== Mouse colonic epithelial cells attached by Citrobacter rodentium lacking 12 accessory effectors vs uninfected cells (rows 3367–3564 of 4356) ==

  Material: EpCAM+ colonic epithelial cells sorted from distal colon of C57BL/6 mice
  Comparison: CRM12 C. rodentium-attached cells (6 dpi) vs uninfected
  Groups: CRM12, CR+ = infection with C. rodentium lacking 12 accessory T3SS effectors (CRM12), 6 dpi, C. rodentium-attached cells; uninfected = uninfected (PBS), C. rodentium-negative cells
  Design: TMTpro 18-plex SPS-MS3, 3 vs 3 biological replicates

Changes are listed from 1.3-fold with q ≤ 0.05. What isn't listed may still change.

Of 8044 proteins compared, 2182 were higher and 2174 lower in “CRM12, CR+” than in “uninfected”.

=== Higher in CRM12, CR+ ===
gene	protein	fold_change	replicates_agreeing	q
Urah	5-hydroxyisourate hydrolase	1.5x	3/3	0.006
Mipep	Mitochondrial intermediate peptidase	1.5x	3/3	0.001
Atad2	ATPase family AAA domain-containing protein 2	1.5x	3/3	0.003
Rspry1	RING finger and SPRY domain-containing protein 1	1.5x	3/3	0.006
Utp11	Probable U3 small nucleolar RNA-associated protein 11	1.5x	3/3	0.003
Gpkow	G-patch domain and KOW motifs-containing protein	1.5x	3/3	0.003
Syvn1	E3 ubiquitin-protein ligase synoviolin	1.5x	3/3	0.002
Canx	Calnexin	1.5x	3/3	0.0007
Nrap	Nebulin-related-anchoring protein	1.5x	3/3	0.002
Entpd4	Ectonucleoside triphosphate diphosphohydrolase 4	1.5x	3/3	0.0008
Mki67	Proliferation marker protein Ki-67	1.5x	3/3	0.02
L1cam	Neural cell adhesion molecule L1	1.5x	3/3	0.001
Usp36	Ubiquitin carboxyl-terminal hydrolase 36	1.5x	3/3	0.002
Gemin5	Gem-associated protein 5	1.5x	3/3	0.001
Top1	DNA topoisomerase 1	1.5x	3/3	0.0008
Herc2	E3 ubiquitin-protein ligase HERC2	1.5x	3/3	0.0006
Thoc5	THO complex subunit 5 homolog	1.5x	3/3	0.001
Dnajb11	DnaJ homolog subfamily B member 11	1.5x	3/3	0.001
Znf800	Zinc finger protein 800	1.5x	3/3	0.001
Timm8b	Mitochondrial import inner membrane translocase subunit Tim8 B	1.5x	3/3	0.04
Clu	Clusterin	1.5x	3/3	0.009
Syne2	Nesprin-2	1.5x	3/3	0.005
Clmn	Calmin	1.5x	3/3	0.02
Pum3	Pumilio homolog 3	1.5x	3/3	0.001
Naa40	N-alpha-acetyltransferase 40	1.5x	3/3	0.01
Bcl7b	B-cell CLL/lymphoma 7 protein family member B	1.5x	3/3	0.003
Bicral	BRD4-interacting chromatin-remodeling complex-associated protein-like	1.5x	3/3	0.03
Dusp11	RNA/RNP complex-1-interacting phosphatase	1.5x	3/3	0.01
Steap2	Metalloreductase STEAP2	1.5x	3/3	0.01
Ssr1	Translocon-associated protein subunit alpha	1.5x	3/3	0.002
Pik3c2a	Phosphatidylinositol 4-phosphate 3-kinase C2 domain-containing subunit alpha	1.5x	3/3	0.001
Zbp1	Z-DNA-binding protein 1	1.5x	3/3	0.006
Lrrfip1	Leucine-rich repeat flightless-interacting protein 1	1.5x	3/3	0.0006
Plec	Plectin	1.5x	3/3	0.0007
Qsox2	Sulfhydryl oxidase 2	1.5x	3/3	0.0008
Arid1a	AT-rich interactive domain-containing protein 1A	1.5x	3/3	0.002
Reep4	Receptor expression-enhancing protein 4	1.5x	3/3	0.002
Nop16	Nucleolar protein 16	1.5x	3/3	0.002
Cyth1	Cytohesin-1	1.5x	3/3	0.002
Fam185a	Protein FAM185A	1.5x	3/3	0.002
Rbbp6	E3 ubiquitin-protein ligase RBBP6	1.5x	3/3	0.003
Mgat4b	Alpha-1,3-mannosyl-glycoprotein 4-beta-N-acetylglucosaminyltransferase B	1.5x	3/3	0.001
Rnf5	E3 ubiquitin-protein ligase RNF5	1.5x	3/3	0.02
Dcaf5	DDB1- and CUL4-associated factor 5	1.5x	3/3	0.001
Pcm1	Pericentriolar material 1 protein	1.5x	3/3	0.0007
Hoxa13	Homeobox protein Hox-A13	1.5x	3/3	0.01
Lrrc8d	Volume-regulated anion channel subunit LRRC8D	1.5x	3/3	0.0007
Smarcd2	SWI/SNF-related matrix-associated actin-dependent regulator of chromatin subfamily D member 2	1.5x	3/3	0.001
Nek6	Serine/threonine-protein kinase Nek6	1.5x	3/3	0.005
Snap29	Synaptosomal-associated protein 29	1.5x	3/3	0.0009
Bag2	BAG family molecular chaperone regulator 2	1.5x	3/3	0.008
Tnfrsf10b	Tumor necrosis factor receptor superfamily member 10B	1.5x	3/3	0.02
Sumo1	Small ubiquitin-related modifier 1	1.5x	3/3	0.01
Mbd2	Methyl-CpG-binding domain protein 2	1.5x	3/3	0.005
Lnpk	Endoplasmic reticulum junction formation protein lunapark	1.5x	3/3	0.0007
Trim27	Zinc finger protein RFP	1.5x	3/3	0.02
Riox1	Ribosomal oxygenase 1	1.5x	3/3	0.002
Chd1	Chromodomain-helicase-DNA-binding protein 1	1.5x	3/3	0.0007
Rab18	Ras-related protein Rab-18	1.5x	3/3	0.0008
Cgnl1	Cingulin-like protein 1	1.5x	3/3	0.0007
Ube2g2	Ubiquitin-conjugating enzyme E2 G2	1.5x	3/3	0.009
Smarce1	SWI/SNF-related matrix-associated actin-dependent regulator of chromatin subfamily E member 1	1.5x	3/3	0.003
Med13	Mediator of RNA polymerase II transcription subunit 13	1.5x	3/3	0.001
Galnt12	Polypeptide N-acetylgalactosaminyltransferase 12	1.5x	3/3	0.002
Mcfd2	Multiple coagulation factor deficiency protein 2 homolog	1.5x	3/3	0.0008
Noxa1	NADPH oxidase activator 1	1.5x	3/3	0.003
Cux1	Homeobox protein cut-like 1	1.5x	3/3	0.03
Med29	Mediator of RNA polymerase II transcription subunit 29	1.5x	3/3	0.001
Yipf4	Protein YIPF4	1.5x	3/3	0.003
Mta2	Metastasis-associated protein MTA2	1.4x	3/3	0.005
Tm9sf2	Transmembrane 9 superfamily member 2	1.4x	3/3	0.0009
Ints9	Integrator complex subunit 9	1.4x	3/3	0.003
Mbd3	Methyl-CpG-binding domain protein 3	1.4x	3/3	0.01
Smarcb1	SWI/SNF-related matrix-associated actin-dependent regulator of chromatin subfamily B member 1	1.4x	3/3	0.004
Mybbp1a	Myb-binding protein 1A	1.4x	3/3	0.002
Q91WE4	UPF0729 protein C18orf32 homolog	1.4x	3/3	0.002
Arhgap32	Rho GTPase-activating protein 32	1.4x	3/3	0.005
St3gal4	CMP-N-acetylneuraminate-beta-galactosamide-alpha-2,3-sialyltransferase 4	1.4x	3/3	0.001
Klhl22	Kelch-like protein 22	1.4x	3/3	0.02
Rps27a	Ubiquitin-ribosomal protein eS31 fusion protein	1.4x	3/3	0.008
R3hdm4	R3H domain-containing protein 4	1.4x	3/3	0.01
Vma12	Vacuolar ATPase assembly protein VMA12	1.4x	3/3	0.01
B4gat1	Beta-1,4-glucuronyltransferase 1	1.4x	3/3	0.01
Kifc1	Kinesin-like protein KIFC1	1.4x	3/3	0.003
Glg1	Golgi apparatus protein 1	1.4x	3/3	0.001
Strn4	Striatin-4	1.4x	3/3	0.001
Tax1bp1	Tax1-binding protein 1 homolog	1.4x	3/3	0.0008
Cgas	Cyclic GMP-AMP synthase	1.4x	3/3	0.01
Pphln1	Periphilin-1	1.4x	3/3	0.01
Aggf1	Angiogenic factor with G patch and FHA domains 1	1.4x	3/3	0.004
Ccpg1	Cell cycle progression protein 1	1.4x	3/3	0.002
Ahdc1	Transcription factor Gibbin	1.4x	3/3	0.002
Kmt2c	Histone-lysine N-methyltransferase 2C	1.4x	3/3	0.002
Itgb1	Integrin beta-1	1.4x	3/3	0.002
Syne3	Nesprin-3	1.4x	3/3	0.001
Med6	Mediator of RNA polymerase II transcription subunit 6	1.4x	3/3	0.003
Phf10	PHD finger protein 10	1.4x	3/3	0.006
Rbbp7	Histone-binding protein RBBP7	1.4x	3/3	0.01
Galnt5	Polypeptide N-acetylgalactosaminyltransferase 5	1.4x	3/3	0.002

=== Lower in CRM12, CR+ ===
gene_name	name	fold_change	replicates_agreeing	q
Mecr	Enoyl-[acyl-carrier-protein] reductase, mitochondrial	1.4x	3/3	0.0008
Epb41	Protein 4.1	1.4x	3/3	0.002
Smad1	Mothers against decapentaplegic homolog 1	1.4x	3/3	0.003
Brap	BRCA1-associated protein	1.4x	3/3	0.002
Nosip	Nitric oxide synthase-interacting protein	1.4x	3/3	0.02
Ndufb11	NADH dehydrogenase [ubiquinone] 1 beta subcomplex subunit 11, mitochondrial	1.4x	3/3	0.0009
Pstk	L-seryl-tRNA(Sec) kinase	1.4x	3/3	0.007
Akt1	RAC-alpha serine/threonine-protein kinase	1.4x	3/3	0.002
Pars2	Probable proline--tRNA ligase, mitochondrial	1.4x	3/3	0.001
Slc25a36	Solute carrier family 25 member 36	1.4x	3/3	0.01
Mtco2	Cytochrome c oxidase subunit 2	1.4x	3/3	0.001
Snx33	Sorting nexin-33	1.4x	3/3	0.01
Mark3	MAP/microtubule affinity-regulating kinase 3	1.4x	3/3	0.001
Pdcl	Phosducin-like protein	1.4x	3/3	0.006
Cox6c	Cytochrome c oxidase subunit 6C	1.4x	3/3	0.0007
Ndufb7	NADH dehydrogenase [ubiquinone] 1 beta subcomplex subunit 7	1.4x	3/3	0.003
Snx6	Sorting nexin-6	1.4x	3/3	0.001
Eif2s1	Eukaryotic translation initiation factor 2 subunit 1	1.4x	3/3	0.001
Arhgef16	Rho guanine nucleotide exchange factor 16	1.4x	3/3	0.001
Cd2ap	CD2-associated protein	1.4x	3/3	0.001
Smyd3	Histone-lysine N-methyltransferase SMYD3	1.4x	3/3	0.008
Pard6b	Partitioning defective 6 homolog beta	1.4x	3/3	0.005
Nadk	NAD kinase	1.4x	3/3	0.01
Dapp1	Dual adapter for phosphotyrosine and 3-phosphotyrosine and 3-phosphoinositide	1.4x	3/3	0.02
Cops4	COP9 signalosome complex subunit 4	1.4x	3/3	0.001
Slc25a19	Mitochondrial thiamine pyrophosphate carrier	1.4x	3/3	0.002
Sfn	14-3-3 protein sigma	1.4x	3/3	0.002
Cox7c	Cytochrome c oxidase subunit 7C, mitochondrial	1.4x	3/3	0.003
Ift140	Intraflagellar transport protein 140 homolog	1.4x	3/3	0.01
Xpo4	Exportin-4	1.4x	3/3	0.03
Znf22	Zinc finger protein 22	1.4x	3/3	0.03
Acadsb	Short/branched chain specific acyl-CoA dehydrogenase, mitochondrial	1.4x	3/3	0.001
Dyrk1a	Dual specificity tyrosine-phosphorylation-regulated kinase 1A	1.4x	3/3	0.002
Rbsn	Rabenosyn-5	1.4x	3/3	0.03
Fh	Fumarate hydratase, mitochondrial	1.4x	3/3	0.002
Grtp1	Growth hormone-regulated TBC protein 1	1.4x	3/3	0.003
Suclg1	Succinate--CoA ligase [ADP/GDP-forming] subunit alpha, mitochondrial	1.4x	3/3	0.001
Micos13	MICOS complex subunit MIC13	1.4x	3/3	0.002
Hexb	Beta-hexosaminidase subunit beta	1.4x	3/3	0.002
Slc30a1	Proton-coupled zinc antiporter SLC30A1	1.4x	3/3	0.003
Rufy1	RUN and FYVE domain-containing protein 1	1.4x	3/3	0.002
Ccz1	Vacuolar fusion protein CCZ1 homolog	1.4x	3/3	0.002
Bsg	Basigin	1.4x	3/3	0.002
Ptp4a1	Protein tyrosine phosphatase type IVA 1	1.4x	3/3	0.005
Prelid3b	PRELI domain containing protein 3B	1.4x	3/3	0.009
Ston2	Stonin-2	1.4x	3/3	0.006
Stk39	STE20/SPS1-related proline-alanine-rich protein kinase	1.4x	3/3	0.003
Cyrib	CYFIP-related Rac1 interactor B	1.4x	3/3	0.02
Set	Protein SET	1.4x	3/3	0.007
Lrsam1	E3 ubiquitin-protein ligase LRSAM1	1.4x	3/3	0.009
Oxsm	3-oxoacyl-[acyl-carrier-protein] synthase, mitochondrial	1.4x	3/3	0.001
Plaa	Phospholipase A-2-activating protein	1.4x	3/3	0.0008
Mvp	Major vault protein	1.4x	3/3	0.003
Kif21a	Kinesin-like protein KIF21A	1.4x	3/3	0.002
Uqcrfs1	Cytochrome b-c1 complex subunit Rieske, mitochondrial	1.4x	3/3	0.002
Pbdc1	Protein PBDC1	1.4x	3/3	0.002
Atp5f1e	ATP synthase F(1) complex subunit epsilon, mitochondrial	1.4x	3/3	0.001
Idh3a	Isocitrate dehydrogenase [NAD] subunit alpha, mitochondrial	1.4x	3/3	0.002
Neurl1b	E3 ubiquitin-protein ligase NEURL1B	1.4x	3/3	0.02
Fbxl4	F-box/LRR-repeat protein 4	1.4x	3/3	0.008
Aldh5a1	Succinate-semialdehyde dehydrogenase, mitochondrial	1.4x	3/3	0.0009
Mboat1	Membrane-bound glycerophospholipid O-acyltransferase 1	1.4x	3/3	0.0009
Pde5a	cGMP-specific 3',5'-cyclic phosphodiesterase	1.4x	3/3	0.004
Thop1	Thimet oligopeptidase	1.4x	3/3	0.003
Cbr2	Carbonyl reductase [NADPH] 2	1.4x	3/3	0.001
Stat6	Signal transducer and transcription activator 6	1.4x	3/3	0.003
Dnajc7	DnaJ homolog subfamily C member 7	1.4x	3/3	0.003
Slc44a1	Choline transporter-like protein 1	1.4x	3/3	0.002
Cntrob	Centrobin	1.4x	3/3	0.003
Dcaf7	DDB1- and CUL4-associated factor 7	1.4x	3/3	0.007
Naa10	N-alpha-acetyltransferase 10	1.4x	3/3	0.007
Lsm4	U6 snRNA-associated Sm-like protein LSm4	1.4x	3/3	0.03
Hdhd5	Haloacid dehalogenase-like hydrolase domain-containing 5	1.4x	3/3	0.002
Ctse	Cathepsin E	1.4x	3/3	0.009
Rab13	Ras-related protein Rab-13	1.4x	3/3	0.004
Scamp5	Secretory carrier-associated membrane protein 5	1.4x	3/3	0.002
Qtrt1	Queuine tRNA-ribosyltransferase catalytic subunit 1	1.4x	3/3	0.004
Ubtd1	Ubiquitin domain-containing protein 1	1.4x	3/3	0.03
Ube2q1	Ubiquitin-conjugating enzyme E2 Q1	1.4x	3/3	0.01
D2hgdh	D-2-hydroxyglutarate dehydrogenase, mitochondrial	1.4x	3/3	0.03
Myl6	Myosin light polypeptide 6	1.4x	3/3	0.001
Arvcf	Splicing regulator ARVCF	1.4x	3/3	0.004
Hdgf	Hepatoma-derived growth factor	1.4x	3/3	0.001
Ralgapa1	Ral GTPase-activating protein subunit alpha-1	1.4x	3/3	0.004
Tpt1	Translationally-controlled tumor protein	1.4x	3/3	0.01
Pex19	Peroxisomal biogenesis factor 19	1.4x	3/3	0.003
Uqcrb	Cytochrome b-c1 complex subunit 7	1.4x	3/3	0.002
Ndufa6	NADH dehydrogenase [ubiquinone] 1 alpha subcomplex subunit 6	1.4x	3/3	0.003
Ppip5k2	Inositol hexakisphosphate and diphosphoinositol-pentakisphosphate kinase 2	1.4x	3/3	0.0009
Letm1	Mitochondrial proton/calcium exchanger protein	1.4x	3/3	0.004
Rassf7	Ras association domain-containing protein 7	1.4x	3/3	0.003
Llgl2	LLGL scribble cell polarity complex component 2	1.4x	3/3	0.001
Crocc	Rootletin	1.4x	3/3	0.003
Ptp4a2	Protein tyrosine phosphatase type IVA 2	1.4x	3/3	0.002
Bicdl2	BICD family-like cargo adapter 2	1.4x	3/3	0.002
Vps13a	Intermembrane lipid transfer protein VPS13A	1.4x	3/3	0.001
Ndufa8	NADH dehydrogenase [ubiquinone] 1 alpha subcomplex subunit 8	1.4x	3/3	0.001
Nedd4	E3 ubiquitin-protein ligase NEDD4	1.4x	3/3	0.003
Vwa5a	von Willebrand factor A domain-containing protein 5A	1.4x	3/3	0.0009